## SIX1 – Homeobox protein SIX1, Homo sapiens

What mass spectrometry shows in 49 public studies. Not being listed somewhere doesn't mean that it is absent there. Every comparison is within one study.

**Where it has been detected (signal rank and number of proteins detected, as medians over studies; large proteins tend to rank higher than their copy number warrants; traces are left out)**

- HEK293T cells (Homo sapiens with Severe acute respiratory syndrome coronavirus 2) — no. 1700 of 5200 (1 study)
- RH36 cells — no. 1900 of 4300 (1 study)
- RD cells — no. 2200 of 5100 (1 study)
- RD cells (Homo sapiens with Enterovirus A71) — no. 1700 of 2600 (1 study)
- OV231 cells — no. 3000 of 7200 (1 study)
- COR-L24 cells — no. 3300 of 8500 (1 study)
- cancer cell lines — no. 3400 of 7300 (1 study)
- pancreatic cancer cells — no. 2600 of 4000 (1 study)
- Ishikawa cells — no. 3600 of 6800 (1 study)
- OV81.2 cells — no. 3900 of 7200 (1 study)
- A2780 cells — no. 4100 of 7600 (2 studies, 4000 to 4200)
- HEK293 cells — no. 4500 of 8500 (6 studies, 3600 to 6100)
- K029A cells — no. 3900 of 6300 (1 study)
- iPSC-derived myoblasts — no. 3700 of 5700 (1 study)
- LM2 cells — no. 4400 of 7400 (1 study)
- 293T cells (Homo sapiens with Severe acute respiratory syndrome coronavirus 2) — no. 4600 of 7600 (1 study)
- 293T cells — no. 4600 of 7600 (1 study)
- HEK293T cells — no. 4700 of 7600 (5 studies, 2100 to 5400)
- Flp-In T-REx 293 cells — no. 5100 of 8300 (1 study)
- T-REx-293 cells — no. 5400 of 8900 (1 study)
- induced pluripotent stem cells — no. 5300 of 7900 (1 study)
- BT-549 cells — no. 5200 of 7500 (1 study)
- D283 Med cells — no. 5900 of 9600 (1 study)
- HEK293 Flp-In cells — no. 5700 of 8400 (1 study)
- NCI-H660 cells — no. 6400 of 9500 (1 study)

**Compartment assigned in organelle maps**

- nucleus — HEK293 cells

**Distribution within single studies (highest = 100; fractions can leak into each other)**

- HCC1187 cells 100, BT-549 cells 63, HCC1569 cells 33, HCC1937 cells 23, down to SK-BR-3 cells 13
- BT-549 cells 100, MDA-MB-453 cells 77, SUM185PE cells 71, HCC1599 cells 70, down to HCC2157 cells 46
- COR-L24 cells 100, KYSE-270 cells 11, TT cells 3, SU.86.86 cells 2

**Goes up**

- gemcitabine (20 nM, 24 h) vs untreated [human A375 melanoma cells]: 1.7x (n=3)
- Torin plus CK2 inhibitor vs Torin alone [cultured human cells (FamC set)]: 1.8x (n=4)
- heat shock vs control [crude chromatin fraction of human HEK293 cells]: 2.2x (n=3)
- heat shock followed by recovery vs control [crude chromatin fraction of human HEK293 cells]: 2.4x (n=3)
- chronic heat stress 39 °C for 1 day vs 37 °C, wild type [human HEK293T cells]: 1.7x (n=3)
- large cell neuroendocrine carcinoma vs adenocarcinoma [early-stage non-small cell lung cancer tumours]: 2.8x (n=10)
- IFN-γ (24 h) vs no IFN-γ, both with PTP4A1 siRNA [human NCI-H1944 lung adenocarcinoma cells]: 1.3x (n=3)
- tRNALeu(TAA) transfection vs no tRNA, both with 100 nM camptothecin [human TOV-112D ovarian cancer cells treated with transfection reagent]: 1.7x (n=3)

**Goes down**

- gefitinib (24 h) vs untreated, both with control siRNA [human A431 epidermoid carcinoma cells]: 1.6x (n=3)
- gefitinib (48 h) vs untreated, both with control siRNA [human A431 epidermoid carcinoma cells]: 1.8x (n=3)
- gefitinib (48 h) vs untreated, both with BCL6 siRNA [human A431 epidermoid carcinoma cells]: 1.4x (n=3)
- A. baumannii outer membrane vesicles (100 μg/ml, 3 h) vs PBS [human A549 lung epithelial cells]: 1.8x (n=5)
- ATP5F1B knockout vs wild type [human HEK293 cells]: 2.4x (n=3)
- replicative senescence vs proliferative [human IMR90 lung fibroblasts]: quantified only in Proliferative (n=4)
- replicative senescence vs proliferative, both treated with 8 uM Bortezomib for 4 h [human IMR90 lung fibroblasts]: 1.5x (n=4)
- pitavastatin (24 h) vs DMSO, in LacZ-expressing cells [chronically BRAF-inhibitor adapted human K029A melanoma cells]: 1.6x (n=3)
- differentiation day 4 (96 h) vs proliferating myoblasts (day -1) [immortalized human KM155C25 skeletal muscle satellite cells]: 1.6x (n=3)
- differentiation for 10 days vs undifferentiated, wild type [human SH-SY5Y neuroblastoma cells]: 2.8x (n=3)

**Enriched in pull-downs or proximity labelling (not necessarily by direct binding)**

- SH-SZT2 pull-down (starved) vs SH-GFP pull-down [anti-Strep pull-downs from human HEK293 Flp-In T-REx cells inducibly expressing SH-tagged bait]: quantified only in SZT2 starved (n=6)

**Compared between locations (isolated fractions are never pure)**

- nuclear fraction vs cytoplasmic fraction [Homo sapiens HEK293F cells]: quantified only in nucleus input (n=4)

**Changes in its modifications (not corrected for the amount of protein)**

- S196 phosphorylation (Q15475): vvDD-IL2 vaccinia virus infection vs mock [human PANC-1 pancreatic carcinoma cells]: 4.9x higher (n=4)